# Sideroflexin FSF1 (FSF1) in Saccharomyces cerevisiae [Q12029]

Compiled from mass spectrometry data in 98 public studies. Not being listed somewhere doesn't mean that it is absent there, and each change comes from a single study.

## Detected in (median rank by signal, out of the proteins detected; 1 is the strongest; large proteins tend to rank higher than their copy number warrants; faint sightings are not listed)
cultured cells | #930 of 3000 (81 studies, middle half 750 to 1200)
meiotic cells | #1300 of 2600 (1 study)

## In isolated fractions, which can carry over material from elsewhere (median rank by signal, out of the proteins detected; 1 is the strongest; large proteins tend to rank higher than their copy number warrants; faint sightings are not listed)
cultured cells, vacuolar membrane | #150 of 2600 (1 study)
cultured cells, 3,000 g pellet | #260 of 3900 (1 study)
cultured cells, ER membranes, Elo3 immunoisolation | #210 of 2100 (1 study)
cultured cells, carbonate-washed membranes | #250 of 2900 (1 study)
cultured cells, nucleus | #280 of 3400 (2 studies, 200 to 360)
cultured cells, mitochondria | #260 of 2600 (7 studies, 100 to 430)
cultured cells, 1,000 g pellet | #420 of 3900 (1 study)
cultured cells, ER membranes, Rtn1 immunoisolation | #440 of 1600 (1 study)
cultured cells, crude membranes | #710 of 3500 (1 study)
cultured cells, 6,000 g pellet | #860 of 4000 (1 study)
cultured cells, insoluble fraction | #760 of 3000 (2 studies, 710 to 810)

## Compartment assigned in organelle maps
mitochondrion | yeast cells

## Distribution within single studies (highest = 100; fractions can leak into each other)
fractions of cultured cells: ER membranes, Rtn1 immunoisolation 100, carbonate-washed membranes 100, crude membranes 43, whole 28
fractions of cultured cells: 3,000 g pellet 100, 1,000 g pellet 67, 6,000 g pellet 27, cytosol 1, down to 12,000 g pellet 1

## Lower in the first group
nitrogen limitation (C/N 30) vs carbon limitation, in Saccharomyces cerevisiae chemostat cultures at dilution rate 0.2 per hour: 1.5× (n=2)
nitrogen limitation (C/N 50) vs carbon limitation, in Saccharomyces cerevisiae chemostat cultures at dilution rate 0.2 per hour: 1.6× (n=2)
spe1 deletion vs wild type, both under 6 h nitrogen starvation, in Saccharomyces cerevisiae BY4741 yeast cells: 1.8× (n=4)
desiccated and rehydrated soluble fraction vs total lysate, in clarified lysate of Saccharomyces cerevisiae BY4742 cells from log-phase culture: 7.4× (n=3)

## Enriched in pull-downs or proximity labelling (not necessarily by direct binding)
Atg11-3GFP pull-down vs GFP alone, in anti-GFP pull-downs from phosphate-starved (8 h) Saccharomyces cerevisiae cells: quantified only in Atg11-GFP (n=4)
Mic60-PA pull-down vs untagged wild-type control, in Protein A affinity purifications from Saccharomyces cerevisiae mitochondria: 13× (n=4)
Psd1-His vs untagged wild type, in Psd1-His containing complexes from mitochondria of Saccharomyces cerevisiae: 4.9× (n=4)
intermembrane space APEX vs no APEX, wild type, in streptavidin pull-downs of biotinylated proteins from isolated mitochondria of Saccharomyces cerevisiae: 40× (n=4)
Aim11-HA pull-down vs empty vector, in anti-HA immunoprecipitates from isolated mitochondria of Saccharomyces cerevisiae: quantified only in Aim11-HA (n=2)

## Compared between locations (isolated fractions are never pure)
Elo3-isolated ER membranes vs whole cell lysate, in Saccharomyces cerevisiae cells expressing Elo3 bait grown in SCD complete medium: 6.7× higher (n=3)
Rtn1-isolated ER membranes vs whole cell lysate, in Saccharomyces cerevisiae cells expressing Rtn1 bait grown in SCD complete medium: 6.5× higher (n=3)